# Atat1 (Alpha-tubulin N-acetyltransferase 1) in Rattus norvegicus

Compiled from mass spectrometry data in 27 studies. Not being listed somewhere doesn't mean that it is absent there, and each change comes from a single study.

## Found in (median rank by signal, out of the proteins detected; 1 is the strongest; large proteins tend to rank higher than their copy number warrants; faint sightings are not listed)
- cerebellar white matter — rank 970 of 4900 (1 study)
- lateral septum — rank 1100 of 3800 (1 study)
- cerebellum molecular layer — rank 1400 of 5100 (1 study)
- trigeminal ganglion — rank 1400 of 4800 (1 study)
- frontal cortex — rank 1800 of 4800 (1 study)
- nucleus accumbens — rank 2200 of 5900 (2 studies, 1700 to 2600)
- medial prefrontal cortex — rank 1900 of 4500 (1 study)
- spinal cord — rank 2100 of 4900 (3 studies, 2000 to 3500)
- hippocampus — rank 2300 of 5600 (5 studies, 2000 to 3100)
- medial amygdala — rank 2100 of 4500 (1 study)
- neurointermediate lobe of pituitary — rank 2800 of 7400 (2 studies, 2500 to 3100)
- brain — rank 1800 of 3000 (4 studies, 570 to 3900)
- oligodendrocyte precursor cells — rank 2100 of 3400 (1 study)
- cerebral cortex — rank 2300 of 3900 (1 study)
- INS-1E cells — rank 5500 of 10000 (1 study)

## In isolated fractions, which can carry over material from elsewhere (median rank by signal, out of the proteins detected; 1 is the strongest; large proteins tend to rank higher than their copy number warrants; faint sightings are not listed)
- cultured neurons, membranes — rank 460 of 2300 (1 study)

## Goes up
- 3 days of differentiation vs undifferentiated myoblasts, in membrane-enriched fraction of rat L6 myoblast cell line differentiated into myotubes: 1.4-fold (n=3)
- 7-day myotubes vs undifferentiated myoblasts, in membrane-enriched fraction of rat L6 myoblast cell line differentiated into myotubes: 1.5-fold (n=3)

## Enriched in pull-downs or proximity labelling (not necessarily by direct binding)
- wild-type 14-3-3 pull-down vs K49E mutant 14-3-3 pull-down, both with vehicle, in GST-14-3-3 epsilon pull-downs from cortical neuron lysate of embryonic rats: 3.2-fold (n=3)

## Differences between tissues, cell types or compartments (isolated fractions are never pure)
- membrane fraction vs total lysate, in Rattus norvegicus INS-1E cells: 4.3-fold lower (n=3)

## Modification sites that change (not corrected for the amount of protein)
- S276 phosphorylation (Q6MG11): DNP vs untreated, in differentiated rat L6 myotubes: 1.9-fold lower (n=4)
- S315 phosphorylation (Q6MG11): DNP vs untreated, in differentiated rat L6 myotubes: 2.7-fold lower (n=4)
- S315 phosphorylation (Q6MG11): aripiprazole vs untreated, in differentiated rat L6 myotubes: 2.1-fold lower (n=4)
- S315 phosphorylation (Q6MG11): thapsigargin vs untreated, in differentiated rat L6 myotubes: 1.5-fold lower (n=4)